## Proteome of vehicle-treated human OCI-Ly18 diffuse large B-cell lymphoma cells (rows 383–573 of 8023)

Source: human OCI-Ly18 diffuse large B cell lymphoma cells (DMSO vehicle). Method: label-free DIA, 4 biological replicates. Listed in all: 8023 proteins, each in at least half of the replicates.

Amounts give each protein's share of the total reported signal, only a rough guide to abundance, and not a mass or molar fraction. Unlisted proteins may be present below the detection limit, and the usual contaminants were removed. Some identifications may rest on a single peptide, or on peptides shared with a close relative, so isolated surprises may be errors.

| gene | accession | name | amount (%) |
| --- | --- | --- | --- |
| CHCHD3 | Q9NX63 | MICOS complex subunit MIC19 | 0.041 |
| ELAVL1 | Q15717 | ELAV-like protein 1 | 0.041 |
| ATP5F1D | P30049 | ATP synthase F(1) complex subunit delta, mitochondrial | 0.041 |
| TXNL1 | O43396 | Thioredoxin-like protein 1 | 0.04 |
| RPS24 | P62847 | Small ribosomal subunit protein eS24 | 0.04 |
| PPP5C | P53041 | Serine/threonine-protein phosphatase 5 | 0.04 |
| GMPS | P49915 | GMP synthase [glutamine-hydrolyzing] | 0.04 |
| SLC25A1 | P53007 | Tricarboxylate transport protein, mitochondrial | 0.039 |
| TOP1 | P11387 | DNA topoisomerase 1 | 0.039 |
| HLA-A | P04439 | HLA class I histocompatibility antigen, A alpha chain | 0.039 |
| RBBP4 | Q09028 | Histone-binding protein RBBP4 | 0.039 |
| RAB1B | Q9H0U4 | Ras-related protein Rab-1B | 0.039 |
| ATP5F1C | P36542 | ATP synthase F(1) complex subunit gamma, mitochondrial | 0.039 |
| DDX21 | Q9NR30 | Nucleolar RNA helicase 2 | 0.039 |
| FKBP1A | P62942 | Peptidyl-prolyl cis-trans isomerase FKBP1A | 0.039 |
| MCM6 | Q14566 | DNA replication licensing factor MCM6 | 0.039 |
| PSMC1 | P62191 | 26S proteasome regulatory subunit 4 | 0.039 |
| MTA2 | O94776 | Metastasis-associated protein MTA2 | 0.039 |
| DLST | P36957 | Dihydrolipoyllysine-residue succinyltransferase component of 2-oxoglutarate dehydrogenase complex, mitochondrial | 0.039 |
| MAPRE1 | Q15691 | Microtubule-associated protein RP/EB family member 1 | 0.039 |
| PSMA5 | P28066 | Proteasome subunit alpha type-5 | 0.039 |
| PSMA2 | P25787 | Proteasome subunit alpha type-2 | 0.038 |
| CD74 | P04233 | HLA class II histocompatibility antigen gamma chain | 0.038 |
| MCM4 | P33991 | DNA replication licensing factor MCM4 | 0.038 |
| PSME3 | P61289 | Proteasome activator complex subunit 3 | 0.038 |
| SFXN1 | Q9H9B4 | Sideroflexin-1 | 0.038 |
| CAND1 | Q86VP6 | Cullin-associated NEDD8-dissociated protein 1 | 0.038 |
| NUDT21 | O43809 | Cleavage and polyadenylation specificity factor subunit 5 | 0.038 |
| HDAC6 | Q9UBN7 | Protein deacetylase HDAC6 | 0.038 |
| SEPTIN7 | Q16181 | Septin-7 | 0.038 |
| SAE1 | Q9UBE0 | SUMO-activating enzyme subunit 1 | 0.038 |
| PSAT1 | Q9Y617 | Phosphoserine aminotransferase | 0.038 |
| HNRNPH3 | P31942 | Heterogeneous nuclear ribonucleoprotein H3 | 0.037 |
| PRDX6 | P30041 | Peroxiredoxin-6 | 0.037 |
| EIF3L | Q9Y262 | Eukaryotic translation initiation factor 3 subunit L | 0.037 |
| PFKP | Q01813 | ATP-dependent 6-phosphofructokinase, platelet type | 0.037 |
| SNRPA | P09012 | U1 small nuclear ribonucleoprotein A | 0.037 |
| RPS21 | P63220 | Small ribosomal subunit protein eS21 | 0.037 |
| YARS1 | P54577 | Tyrosine--tRNA ligase, cytoplasmic | 0.037 |
| PSME1 | Q06323 | Proteasome activator complex subunit 1 | 0.037 |
| SND1 | Q7KZF4 | Staphylococcal nuclease domain-containing protein 1 | 0.037 |
| ACTR2 | P61160 | Actin-related protein 2 | 0.037 |
| EIF3H | O15372 | Eukaryotic translation initiation factor 3 subunit H | 0.037 |
| RSL1D1 | O76021 | Ribosomal L1 domain-containing protein 1 | 0.037 |
| TCEA1 | P23193 | Transcription elongation factor A protein 1 | 0.037 |
| GART | P22102 | Trifunctional purine biosynthetic protein adenosine-3 | 0.036 |
| ALDH5A1 | P51649 | Succinate-semialdehyde dehydrogenase, mitochondrial | 0.036 |
| ST13 | P50502 | Hsc70-interacting protein | 0.036 |
| SMC4 | Q9NTJ3 | Structural maintenance of chromosomes protein 4 | 0.036 |
| MAT2A | P31153 | S-adenosylmethionine synthase isoform type-2 | 0.036 |
| ATP5MC2 | Q06055 | ATP synthase F(0) complex subunit C2, mitochondrial | 0.036 |
| MTHFD1L | Q6UB35 | Monofunctional C1-tetrahydrofolate synthase, mitochondrial | 0.036 |
| KPNA2 | P52292 | Importin subunit alpha-1 | 0.036 |
| CDC5L | Q99459 | Cell division cycle 5-like protein | 0.036 |
| EIF2S3 | P41091 | Eukaryotic translation initiation factor 2 subunit 3 | 0.036 |
| NUMA1 | Q14980 | Nuclear mitotic apparatus protein 1 | 0.036 |
| SSBP1 | Q04837 | Single-stranded DNA-binding protein, mitochondrial | 0.035 |
| GSPT1 | P15170 | Eukaryotic peptide chain release factor GTP-binding subunit ERF3A | 0.035 |
| ACADM | P11310 | Medium-chain specific acyl-CoA dehydrogenase, mitochondrial | 0.035 |
| RBM8A | Q9Y5S9 | RNA-binding protein 8A | 0.035 |
| PPP1CA | P62136 | Serine/threonine-protein phosphatase PP1-alpha catalytic subunit | 0.035 |
| GMFB | P60983 | Glia maturation factor beta | 0.035 |
| COX6C | P09669 | Cytochrome c oxidase subunit 6C | 0.035 |
| EIF4B | P23588 | Eukaryotic translation initiation factor 4B | 0.035 |
| TYMS | P04818 | Thymidylate synthase | 0.035 |
| PSMA3 | P25788 | Proteasome subunit alpha type-3 | 0.035 |
| USP7 | Q93009 | Ubiquitin carboxyl-terminal hydrolase 7 | 0.034 |
| RPA1 | P27694 | Replication protein A 70 kDa DNA-binding subunit | 0.034 |
| FKBP3 | Q00688 | Peptidyl-prolyl cis-trans isomerase FKBP3 | 0.034 |
| RCC2 | Q9P258 | Protein RCC2 | 0.034 |
| TBRG4 | Q969Z0 | FAST kinase domain-containing protein 4 | 0.034 |
| ATP5MG | O75964 | ATP synthase F(0) complex subunit g, mitochondrial | 0.033 |
| MT-CO2 | P00403 | Cytochrome c oxidase subunit 2 | 0.033 |
| NOP56 | O00567 | Nucleolar protein 56 | 0.033 |
| MCM3 | P25205 | DNA replication licensing factor MCM3 | 0.033 |
| RUVBL1 | Q9Y265 | RuvB-like 1 | 0.033 |
| FKBP4 | Q02790 | Peptidyl-prolyl cis-trans isomerase FKBP4 | 0.033 |
| HADH | Q16836 | Hydroxyacyl-coenzyme A dehydrogenase, mitochondrial | 0.033 |
| MZB1 | Q8WU39 | Marginal zone B- and B1-cell-specific protein | 0.033 |
| PPP2R1A | P30153 | Serine/threonine-protein phosphatase 2A 65 kDa regulatory subunit A alpha isoform | 0.033 |
| SNRPE | P62304 | Small nuclear ribonucleoprotein E | 0.033 |
| FABP5 | Q01469 | Fatty acid-binding protein 5 | 0.033 |
| LRPPRC | P42704 | Leucine-rich PPR motif-containing protein, mitochondrial | 0.033 |
| PSMA4 | P25789 | Proteasome subunit alpha type-4 | 0.033 |
| IDH1 | O75874 | Isocitrate dehydrogenase [NADP] cytoplasmic | 0.033 |
| FH | P07954 | Fumarate hydratase, mitochondrial | 0.032 |
| SSRP1 | Q08945 | FACT complex subunit SSRP1 | 0.032 |
| GNB1 | P62873 | Guanine nucleotide-binding protein G(I)/G(S)/G(T) subunit beta-1 | 0.032 |
| EPRS1 | P07814 | Bifunctional glutamate/proline--tRNA ligase | 0.032 |
| AARS1 | P49588 | Alanine--tRNA ligase, cytoplasmic | 0.032 |
| PDLIM1 | O00151 | PDZ and LIM domain protein 1 | 0.032 |
| BZW1 | Q7L1Q6 | eIF5-mimic protein 2 | 0.032 |
| CALU | O43852 | Calumenin | 0.032 |
| APEX1 | P27695 | DNA repair nuclease/redox regulator APEX1 | 0.032 |
| ACAT2 | Q9BWD1 | Acetyl-CoA acetyltransferase, cytosolic | 0.032 |
| NSF | P46459 | Vesicle-fusing ATPase | 0.031 |
| RTCB | Q9Y3I0 | RNA-splicing ligase RtcB homolog | 0.031 |
| TRAP1 | Q12931 | Heat shock protein 75 kDa, mitochondrial | 0.031 |
| EIF3G | O75821 | Eukaryotic translation initiation factor 3 subunit G | 0.031 |
| ARPC5 | O15511 | Actin-related protein 2/3 complex subunit 5 | 0.031 |
| TMEM109 | Q9BVC6 | Voltage-gated monoatomic cation channel TMEM109 | 0.031 |
| GOLGA3 | Q08378 | Golgin subfamily A member 3 | 0.031 |
| MYL12B/MYL12A | O14950 | Myosin regulatory light chain 12B | 0.031 |
| DARS1 | P14868 | Aspartate--tRNA ligase, cytoplasmic | 0.031 |
| RPN1 | P04843 | Dolichyl-diphosphooligosaccharide--protein glycosyltransferase subunit 1 | 0.031 |
| SEPTIN9 | Q9UHD8 | Septin-9 | 0.031 |
| DNAJC8 | O75937 | DnaJ homolog subfamily C member 8 | 0.031 |
| HSP90AB2P | Q58FF8 | Putative heat shock protein HSP 90-beta 2 | 0.031 |
| EIF4G1 | Q04637 | Eukaryotic translation initiation factor 4 gamma 1 | 0.031 |
| PDIA4 | P13667 | Protein disulfide-isomerase A4 | 0.031 |
| SNRNP70 | P08621 | U1 small nuclear ribonucleoprotein 70 kDa | 0.03 |
| ELOB | Q15370 | Elongin-B | 0.03 |
| TPM3 | P06753 | Tropomyosin alpha-3 chain | 0.03 |
| PSMD7 | P51665 | 26S proteasome non-ATPase regulatory subunit 7 | 0.03 |
| CPSF6 | Q16630 | Cleavage and polyadenylation specificity factor subunit 6 | 0.03 |
| PSMB9 | P28065 | Proteasome subunit beta type-9 | 0.03 |
| UBE2L3 | P68036 | Ubiquitin-conjugating enzyme E2 L3 | 0.03 |
| LMNB2 | Q03252 | Lamin-B2 | 0.03 |
| HYOU1 | Q9Y4L1 | Hypoxia up-regulated protein 1 | 0.03 |
| SH3BGRL3 | Q9H299 | SH3 domain-binding glutamic acid-rich-like protein 3 | 0.03 |
| PSMD3 | O43242 | 26S proteasome non-ATPase regulatory subunit 3 | 0.03 |
| ABHD14B | Q96IU4 | Putative protein-lysine deacylase ABHD14B | 0.03 |
| SLC29A1 | Q99808 | Equilibrative nucleoside transporter 1 | 0.03 |
| IMMT | Q16891 | MICOS complex subunit MIC60 | 0.03 |
| HNRNPUL2 | Q1KMD3 | Heterogeneous nuclear ribonucleoprotein U-like protein 2 | 0.03 |
| PSMB4 | P28070 | Proteasome subunit beta type-4 | 0.03 |
| FDPS | P14324 | Farnesyl pyrophosphate synthase | 0.03 |
| ETFA | P13804 | Electron transfer flavoprotein subunit alpha, mitochondrial | 0.029 |
| RPL37 | P61927 | Large ribosomal subunit protein eL37 | 0.029 |
| ERP29 | P30040 | Endoplasmic reticulum resident protein 29 | 0.029 |
| RAB11A | P62491 | Ras-related protein Rab-11A | 0.029 |
| NUTF2 | P61970 | Nuclear transport factor 2 | 0.029 |
| RAD23B | P54727 | UV excision repair protein RAD23 homolog B | 0.029 |
| ATP5F1E/ATP5F1EP2 | P56381 | ATP synthase F(1) complex subunit epsilon, mitochondrial | 0.029 |
| SLC16A1 | P53985 | Monocarboxylate transporter 1 | 0.029 |
| ARCN1 | P48444 | Coatomer subunit delta | 0.029 |
| BZW2 | Q9Y6E2 | eIF5-mimic protein 1 | 0.029 |
| HDGF | P51858 | Hepatoma-derived growth factor | 0.029 |
| RPL9 | P32969 | Large ribosomal subunit protein uL6 | 0.029 |
| DDX17 | Q92841 | Probable ATP-dependent RNA helicase DDX17 | 0.029 |
| DOCK8 | Q8NF50 | Dedicator of cytokinesis protein 8 | 0.029 |
| MSN | P26038 | Moesin | 0.029 |
| ESD | P10768 | S-formylglutathione hydrolase | 0.028 |
| CAD | P27708 | Multifunctional protein CAD | 0.028 |
| SMARCC2 | Q8TAQ2 | SWI/SNF complex subunit SMARCC2 | 0.028 |
| RPS27A | P62979 | Ubiquitin-ribosomal protein eS31 fusion protein | 0.028 |
| EIF2S2 | P20042 | Eukaryotic translation initiation factor 2 subunit 2 | 0.028 |
| SNRNP200 | O75643 | U5 small nuclear ribonucleoprotein 200 kDa helicase | 0.028 |
| PPA2 | Q9H2U2 | Inorganic pyrophosphatase 2, mitochondrial | 0.028 |
| LRRC59 | Q96AG4 | Leucine-rich repeat-containing protein 59 | 0.028 |
| ATP5PD | O75947 | ATP synthase peripheral stalk subunit d, mitochondrial | 0.028 |
| EIF3K | Q9UBQ5 | Eukaryotic translation initiation factor 3 subunit K | 0.028 |
| SARNP | P82979 | SAP domain-containing ribonucleoprotein | 0.028 |
| CRYZ | Q08257 | Quinone oxidoreductase | 0.028 |
| SARS1 | P49591 | Serine--tRNA ligase, cytoplasmic | 0.028 |
| G3BP2 | Q9UN86 | Ras GTPase-activating protein-binding protein 2 | 0.028 |
| SF1 | Q15637 | Splicing factor 1 | 0.028 |
| RAB15 | P59190 | Ras-related protein Rab-15 | 0.028 |
| CAPZA1 | P52907 | F-actin-capping protein subunit alpha-1 | 0.028 |
| NOP58 | Q9Y2X3 | Nucleolar protein 58 | 0.028 |
| FKBP5 | Q13451 | Peptidyl-prolyl cis-trans isomerase FKBP5 | 0.028 |
| PPIF | P30405 | Peptidyl-prolyl cis-trans isomerase F, mitochondrial | 0.028 |
| EIF3E | P60228 | Eukaryotic translation initiation factor 3 subunit E | 0.027 |
| PGM1 | P36871 | Phosphoglucomutase-1 | 0.027 |
| TMA7 | Q9Y2S6 | Translation machinery-associated protein 7 | 0.027 |
| CYRIB | Q9NUQ9 | CYFIP-related Rac1 interactor B | 0.027 |
| ATP1A1 | P05023 | Sodium/potassium-transporting ATPase subunit alpha-1 | 0.027 |
| MSH2 | P43246 | DNA mismatch repair protein Msh2 | 0.027 |
| TOP2A | P11388 | DNA topoisomerase 2-alpha | 0.027 |
| CSNK2A1 | P68400 | Casein kinase II subunit alpha | 0.027 |
| RPA2 | P15927 | Replication protein A 32 kDa subunit | 0.027 |
| EIF4H | Q15056 | Eukaryotic translation initiation factor 4H | 0.027 |
| CAPZB | P47756 | F-actin-capping protein subunit beta | 0.027 |
| PSMB7 | Q99436 | Proteasome subunit beta type-7 | 0.027 |
| EIF3B | P55884 | Eukaryotic translation initiation factor 3 subunit B | 0.027 |
| GCN1 | Q92616 | Stalled ribosome sensor GCN1 | 0.027 |
| NANS | Q9NR45 | N-acetylneuraminate-9-phosphate synthase | 0.027 |
| STRAP | Q9Y3F4 | Serine-threonine kinase receptor-associated protein | 0.027 |
| CHD4 | Q14839 | Chromodomain-helicase-DNA-binding protein 4 | 0.027 |
| CYC1 | P08574 | Cytochrome c1, heme protein, mitochondrial | 0.027 |
| ACP1 | P24666 | Low molecular weight phosphotyrosine protein phosphatase | 0.026 |
| CBX5 | P45973 | Chromobox protein homolog 5 | 0.026 |
| STRBP | Q96SI9 | Spermatid perinuclear RNA-binding protein | 0.026 |
| RPS29 | P62273 | Small ribosomal subunit protein uS14 | 0.026 |
| BLVRB | P30043 | Flavin reductase (NADPH) | 0.026 |
| NACA | E9PAV3 | Nascent polypeptide-associated complex subunit alpha, muscle-specific form | 0.026 |
| PSMB5 | P28074 | Proteasome subunit beta type-5 | 0.026 |
| HSPH1 | Q92598 | Heat shock protein 105 kDa | 0.026 |
| NFKB1 | P19838 | Nuclear factor NF-kappa-B p105 subunit | 0.026 |
| TXNRD1 | Q16881 | Thioredoxin reductase 1, cytoplasmic | 0.026 |
| SYK | P43405 | Tyrosine-protein kinase SYK | 0.026 |